Homo sapiens XRCC4 DNA repair protein XRCC4 (entries 1 to 237 of 475)

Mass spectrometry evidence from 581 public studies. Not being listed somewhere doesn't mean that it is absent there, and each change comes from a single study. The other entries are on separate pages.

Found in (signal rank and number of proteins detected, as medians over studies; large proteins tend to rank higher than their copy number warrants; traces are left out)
- stem cell-derived cardiomyocyte aggregates  #410 of 4000 (1 study)
- placenta barrier model  #1400 of 7000 (1 study)
- patient-derived tumoroids  #1500 of 6600 (1 study)
- mesangial cells  #1700 of 6800 (1 study)
- DKFZ-BT66 cells  #1600 of 5700 (1 study)
- SEM cells  #2000 of 8100 (1 study)
- THP-1 macrophages (Homo sapiens with Vaccinia virus)  #1900 of 7200 (1 study)
- embryoid bodies  #1900 of 7200 (1 study)
- colon cancer cells  #1800 of 6100 (1 study)
- DKFZ-BT40 cells  #1700 of 5600 (1 study)
- lymphoma cell lines  #2200 of 9100 (1 study)
- Calu-3 cells (Homo sapiens with Severe acute respiratory syndrome coronavirus 2)  #2100 of 7400 (4 studies, 1500 to 2400)
- MUTZ-3 cells  #1600 of 4200 (1 study)
- iPSC-derived macrophages  #2100 of 7200 (2 studies, 550 to 3700)
- renal proximal tubular epithelial cells  #2200 of 7500 (1 study)
- THP-1 cells  #1900 of 6000 (11 studies, middle half 1800 to 2300)
- NALM-6 cells  #2300 of 8100 (1 study)
- renal proximal tubular epithelial cells (Homo sapiens with BK polyomavirus)  #2200 of 7500 (1 study)
- skin-derived mast cells  #1600 of 4100 (1 study)
- LX-2 cells  #2200 of 7300 (2 studies, 1300 to 3200)
- SW1463 cells  #2400 of 8600 (1 study)
- MEL202 R625G-DEG cells  #2300 of 7900 (1 study)
- thymus  #1500 of 3100 (1 study)
- SNU-C5 cells (Homo sapiens with Escherichia coli)  #2500 of 9100 (1 study)
- T-ALL cells  #2300 of 7500 (1 study)
- mammary epithelial and breast cancer cell lines  #1800 of 4300 (1 study)
- TIG-3 cells  #2200 of 6700 (1 study)
- Calu-3 cells  #2400 of 7400 (2 studies, 2300 to 2400)
- SNU-C5 cells  #2400 of 8000 (1 study)
- HCT-15 cells  #2200 of 5900 (2 studies, 1500 to 2800)
- MDA-MB-231-LM2 cells  #2100 of 5600 (1 study)
- Flp-In 293 cells  #2500 of 7700 (1 study)
- iPSC-derived endothelial cells  #2300 of 6700 (1 study)
- HCT116 cells  #2200 of 5700 (28 studies, middle half 1800 to 2400)
- Jurkat cells  #2300 of 6500 (13 studies, middle half 1700 to 2900)
- HEK293A cells  #1900 of 4400 (1 study)
- OVCAR-8 cells  #2300 of 6300 (2 studies, 2100 to 2400)
- neutrophils  #1800 of 3800 (2 studies, 740 to 2800)
- intestinal epithelial cell monolayers  #2100 of 5500 (1 study)
- HMy2.C1R cells  #2500 of 7700 (1 study)
- 1BR3-hTERT cells  #2500 of 7400 (1 study)
- THP-1 cells (Homo sapiens with Semliki Forest virus)  #2100 of 4900 (1 study)
- A549 cells (Homo sapiens with Simian adenovirus Y25 with Severe acute respiratory syndrome coronavirus 2)  #2300 of 6400 (1 study)
- RKO cells  #2300 of 5900 (7 studies, 1900 to 3000)
- T24 cells  #2600 of 7700 (2 studies, 1600 to 3500)
- U937 cells  #2400 of 6800 (2 studies, 1800 to 3000)
- ARPE-19 cells  #2400 of 6600 (2 studies, 2100 to 2700)
- Caco-2 cells  #2300 of 6000 (4 studies, 2200 to 3500)
- Burkitt lymphoma tumor  #2100 of 4900 (1 study)
- MM.1S cells  #2400 of 6400 (6 studies, 2000 to 3600)
- AMO-1 cells  #2200 of 5300 (1 study)
- MIA PaCa-2 cells  #2400 of 6100 (8 studies, middle half 1900 to 3200)
- neural progenitor cells  #2600 of 7300 (3 studies, 2200 to 2700)
- HFFF-TERT fibroblasts (Homo sapiens with Vaccinia virus)  #2500 of 6900 (2 studies, 2300 to 2800)
- urothelial cells  #2600 of 7500 (1 study)
- kidney tubular epithelial cells  #2900 of 9200 (1 study)
- HFFF-TERT fibroblasts  #2500 of 6900 (2 studies, 2300 to 2800)
- HPAC cells  #2400 of 6100 (1 study)
- HEK293 Flp-In cells  #2800 of 8400 (1 study)
- microglia  #2600 of 7200 (1 study)
- A431 cells  #2800 of 8000 (2 studies, 2500 to 3100)
- enteroids  #2500 of 6300 (1 study)
- KG-1a cells  #2400 of 6000 (1 study)
- hematopoietic stem cells  #1800 of 3500 (1 study)
- PANC-1 and stellate cell co-culture  #1500 of 2200 (1 study)
- aortic smooth muscle cells  #2300 of 5300 (1 study)
- urothelial cells (Homo sapiens with BK polyomavirus)  #2700 of 7500 (1 study)
- JeKo-1 cells  #2300 of 5500 (1 study)
- OKF6/TERT1 cells  #2000 of 4100 (1 study)
- MV4-11 cells  #2600 of 6700 (5 studies, 1900 to 3600)
- iPSC-derived cardiomyocytes  #2500 of 6200 (5 studies, 1800 to 3600)
- AsPC-1 cells  #2300 of 5300 (2 studies, 1800 to 2900)
- testis  #2400 of 5700 (1 study)
- HT-29 cells  #2900 of 8300 (4 studies, 2100 to 4200)
- SK-MEL-2 cells  #2600 of 6600 (1 study)
- Ramos cells  #2400 of 5500 (4 studies, 1500 to 2800)
- MAST109 cells  #3000 of 8700 (1 study)
- leukemic stem/progenitor cells  #2900 of 7800 (1 study)
- MRC-5 cells  #1900 of 3500 (1 study)
- RC-K8 cells  #2900 of 7800 (1 study)
- EBC-1 cells  #2800 of 7100 (1 study)
- anterior lens capsule  #2400 of 5500 (1 study)
- Mast97 cells  #3100 of 8700 (1 study)
- coronary artery endothelial cells  #2300 of 4800 (2 studies, 2000 to 2600)
- LS180 cells  #3500 of 11000 (1 study)
- WM239A cells  #2800 of 7200 (1 study)
- GSC456 glioblastoma stem cells  #2800 of 7000 (1 study)
- HEK293 cells  #2800 of 7100 (31 studies, middle half 2300 to 3800)
- pancreatic duct-like organoids  #2400 of 5200 (2 studies, 2400 to 2500)
- A549-hACE2 cells (Homo sapiens with Severe acute respiratory syndrome coronavirus 2)  #2800 of 6700 (1 study)
- THP-1 macrophages  #2500 of 5500 (6 studies, 1900 to 3000)
- A549-hACE2 cells  #2800 of 6700 (1 study)
- A-498 cells  #2900 of 7400 (1 study)
- induced pluripotent stem cells  #3000 of 7700 (12 studies, middle half 2500 to 3300)
- MOLT-4 cells  #2600 of 5600 (2 studies, 2300 to 2800)
- ovarian clear cell carcinoma cells  #2700 of 6100 (1 study)
- A549-ACE2 cells  #2500 of 5100 (3 studies, 2400 to 3200)
- SW480 cells  #2900 of 6900 (7 studies, 1400 to 4100)
- luminal progenitor cells  #2600 of 5800 (1 study)
- BLM cells  #3000 of 7700 (1 study)
- AML blasts  #2600 of 5800 (2 studies, 1900 to 3400)
- foreskin fibroblasts  #2900 of 7200 (1 study)
- EA.hy926 cells  #3100 of 7900 (2 studies, 2900 to 3200)
- MCF10A cells  #3000 of 7300 (4 studies, 2300 to 5100)
- MEG-01 cells  #3000 of 7400 (1 study)
- glioblastoma cells  #3200 of 8700 (2 studies, 3200 to 3300)
- myoblasts  #2000 of 3400 (1 study)
- SW620 cells  #2900 of 6800 (3 studies, 2700 to 3200)
- Caco-2 cells (Homo sapiens with Severe acute respiratory syndrome coronavirus 2)  #2500 of 5100 (4 studies, 2300 to 3200)
- peripheral blood mononuclear cells  #2700 of 5900 (3 studies, 2400 to 2700)
- AML cells  #2700 of 6000 (3 studies, 2300 to 4100)
- OCI-Ly1 cells  #3100 of 7900 (1 study)
- KCNR cells  #3300 of 8700 (1 study)
- melanoma  #3000 of 7400 (2 studies, 1600 to 4400)
- LPS141 cells  #2900 of 6600 (1 study)
- trophectoderm-like cells  #3300 of 8600 (1 study)
- A549-ACE2 cells (Homo sapiens with Severe acute respiratory syndrome-related coronavirus)  #2500 of 4800 (1 study)
- KM12C cells  #2900 of 6800 (1 study)
- neurons  #2700 of 5800 (1 study)
- dermal fibroblasts  #2700 of 5800 (4 studies, 2300 to 5000)
- A549 cells  #3100 of 7200 (17 studies, middle half 2700 to 3600)
- HFFF-TERT fibroblasts (Homo sapiens with Human betaherpesvirus 5)  #3000 of 7000 (2 studies)
- SKM-1 cells  #2800 of 6000 (1 study)
- pericytes (Homo sapiens with Severe acute respiratory syndrome coronavirus 2)  #2900 of 6500 (1 study)
- bone marrow plasma cells  #2500 of 4900 (2 studies, 2500 to 2600)
- pericytes (Homo sapiens with Human immunodeficiency virus 1 with Severe acute respiratory syndrome coronavirus 2)  #2900 of 6500 (1 study)
- CHME3 cells  #2200 of 3800 (1 study)
- SK-MEL-147 cells  #3200 of 8000 (1 study)
- mobilized peripheral blood CD34+ cells  #3300 of 8300 (1 study)
- cultured cancer cells  #3300 of 8300 (1 study)
- Panc-1 cells  #2900 of 6200 (6 studies, 1400 to 3800)
- HT-1080 cells  #3300 of 8200 (3 studies, 2000 to 3500)
- SKOV3-IP1 cells  #2900 of 6300 (1 study)
- keratinocytes  #2400 of 4200 (1 study)
- SCaBER cells  #2700 of 5400 (1 study)
- MDA-MB-231 cells  #2800 of 5800 (18 studies, middle half 2400 to 3000)
- HEK293T cells  #3100 of 7000 (21 studies, middle half 2600 to 3800)
- myoblasts (Homo sapiens with Zika virus)  #2100 of 3300 (1 study)
- A431/CCKBR cells  #2200 of 3500 (1 study)
- KBM-7 cells  #3200 of 7500 (1 study)
- embryonic stem cells  #3300 of 8100 (4 studies, 1600 to 4300)
- valve interstitial cells  #3200 of 7600 (1 study)
- A1847 cells  #2500 of 4400 (1 study)
- H1299 cells  #3200 of 7500 (2 studies, 3200 to 3300)
- head and neck squamous cell carcinoma tumor  #3600 of 9200 (1 study)
- A375 cells  #2900 of 6200 (10 studies, middle half 2200 to 3400)
- A375R cells  #2800 of 5600 (1 study)
- skin fibroblasts  #3200 of 7300 (2 studies, 2600 to 3800)
- SK-MEL-239 cells  #2600 of 4700 (1 study)
- A549-ACE2 cells (Homo sapiens with Severe acute respiratory syndrome coronavirus 2)  #2700 of 5200 (3 studies, 2400 to 3200)
- umbilical vein endothelial cells  #3000 of 6500 (1 study)
- AC16 cells (Homo sapiens with Severe acute respiratory syndrome coronavirus 2)  #2500 of 4400 (1 study)
- T-REx-293 cells  #3200 of 7100 (2 studies, 2800 to 3600)
- iPSC-derived dopaminergic neurons  #3500 of 8800 (1 study)
- stem cell-derived cerebral organoids  #2800 of 5600 (1 study)
- iPSC-derived neurons  #3200 of 6900 (3 studies, 2900 to 3700)
- iPSC-derived microglia  #3100 of 6700 (2 studies, 2600 to 3600)
- BJ-5ta cells  #3100 of 6400 (1 study)
- AC16 cells  #3100 of 6500 (2 studies, 2500 to 3600)
- HAP1 cells  #3200 of 7100 (9 studies, middle half 3100 to 3500)
- T cells  #2800 of 5300 (2 studies, 2500 to 3000)
- bladder cancer cell lines  #2700 of 4900 (1 study)
- NCI-H1975 cells  #3400 of 7900 (1 study)
- BT-549 cells  #3200 of 7000 (3 studies, 1900 to 3500)
- T47D cells  #2800 of 5200 (6 studies, 2000 to 3500)
- KG-1 cells  #3000 of 6000 (1 study)
- HaCaT cells  #3500 of 8400 (3 studies, 3200 to 4000)
- fibroblasts (Homo sapiens with human cytomegalovirus)  #3100 of 6600 (1 study)
- SU.86.86 cells  #3400 of 7900 (1 study)
- pericytes  #3100 of 6500 (1 study)
- low-density neutrophils  #2200 of 3200 (1 study)
- hESC-derived organoids  #3300 of 7200 (1 study)
- A2780 cells  #3300 of 7600 (2 studies, 3000 to 3600)
- SK-N-BE(2) cells  #3100 of 6600 (2 studies, 2800 to 3400)
- double-positive cells  #2900 of 5800 (1 study)
- OCI-AML5 cells  #3000 of 5900 (1 study)
- UM-UC-3 cells  #2800 of 5200 (1 study)
- pancreatic tumor  #3500 of 8200 (2 studies, 3300 to 3700)
- aortic endothelial cells  #3600 of 8600 (1 study)
- OCI-AML2 cells  #3000 of 6100 (1 study)
- MNT-1 cells  #3000 of 5800 (2 studies, 2200 to 3700)
- HEL92.1.7 cells  #3000 of 5800 (1 study)
- EGI-1 cells  #3000 of 5800 (1 study)
- iPSC-derived neuronal cells  #3400 of 7600 (1 study)
- 1321N1 cells  #4100 of 11000 (1 study)
- dermal microvascular endothelial cells  #3200 of 6700 (2 studies, 3000 to 3400)
- ML-2 cells  #3000 of 5800 (1 study)
- Huh7 xenograft tumor (Homo sapiens with Mus musculus)  #2600 of 4400 (1 study)
- Huh7 cells (Homo sapiens with Severe acute respiratory syndrome coronavirus 2)  #3000 of 5900 (2 studies, 2100 to 4000)
- K562 cells  #3300 of 7000 (14 studies, middle half 3100 to 3800)
- fibroblasts (Homo sapiens with Human betaherpesvirus 5)  #3300 of 6900 (1 study)
- induced neurons  #3400 of 7600 (3 studies, 3200 to 4100)
- HUVEC  #3400 of 7500 (4 studies, 2500 to 4700)
- lung microvascular endothelial cells  #2700 of 4600 (1 study)
- neural stem cells  #3600 of 8400 (2 studies, 3600 to 3700)
- SH-SY5Y cells  #3400 of 7500 (11 studies, middle half 3100 to 4000)
- NCI-H2030 cells  #3100 of 6200 (1 study)
- MOLM-13 cells  #3500 of 7600 (2 studies, 3300 to 3700)
- stem cell-derived islets  #2700 of 4700 (1 study)
- blood neutrophils  #2600 of 4300 (4 studies, 1900 to 2900)
- 143B cells  #2700 of 4500 (1 study)
- KM12SM cells  #3300 of 6700 (1 study)
- intermediate monocytes  #2600 of 4100 (1 study)
- 293T cells (Homo sapiens with Severe acute respiratory syndrome coronavirus 2)  #3500 of 7600 (1 study)
- DU145 cells  #3200 of 6200 (2 studies, 2800 to 3500)
- HepG2 cells  #3600 of 7800 (11 studies, middle half 3400 to 4500)
- RS4;11 cells  #3100 of 5800 (1 study)
- metastatic pancreatic ductal adenocarcinoma tumor  #3400 of 7000 (1 study)
- coronary artery smooth muscle cells  #2600 of 4000 (1 study)
- U-87 MG cells  #3500 of 7400 (3 studies, 1400 to 3500)
- Merkel cell carcinoma xenograft tumor (Homo sapiens with Mus musculus)  #4200 of 11000 (1 study)
- 293T cells  #3500 of 7600 (1 study)
- LM2 cells  #3500 of 7400 (1 study)
- OCI-AML3 cells  #3100 of 6000 (1 study)
- monocyte-derived macrophages  #3100 of 5700 (4 studies, 2100 to 3800)
- PSN1 cells  #3800 of 8900 (1 study)
- mammary xenograft tumor (Homo sapiens with Mus musculus)  #3700 of 8100 (1 study)
- lung adenocarcinoma cells  #3400 of 7100 (2 studies, 2500 to 4300)
- SIG-M5 cells  #3100 of 5800 (1 study)
- brain microvascular endothelial cells  #3200 of 6300 (2 studies, 3200 to 3300)
- cardiac organoids  #3000 of 5200 (2 studies, 2400 to 3500)
- telencephalic organoids  #3200 of 5900 (1 study)
- KYSE-270 cells  #3700 of 8300 (1 study)
- KM12L4a cells  #3100 of 5600 (1 study)
- PL-21 cells  #3100 of 5700 (1 study)
- HMC3 cells  #3700 of 8100 (2 studies, 3500 to 3900)
- DLD-1 cells  #3600 of 7800 (4 studies, 2400 to 4300)
- GAMG cells  #3400 of 7000 (2 studies, 3300 to 3600)
- cardiac endothelial cells  #3800 of 8400 (1 study)
- macrophages  #2600 of 3900 (1 study)
- LOUCY cells  #2500 of 3600 (1 study)
- lung  #4100 of 9800 (2 studies, 3100 to 5200)
- jejunal enteroids  #3400 of 6700 (1 study)
- SD-1 cells  #3200 of 5700 (1 study)
- HaCaT cells (Homo sapiens with Human alphaherpesvirus 1)  #3200 of 5800 (1 study)
- myotubes  #2900 of 4800 (1 study)
- SK-MEL-28 cells  #4400 of 11000 (1 study)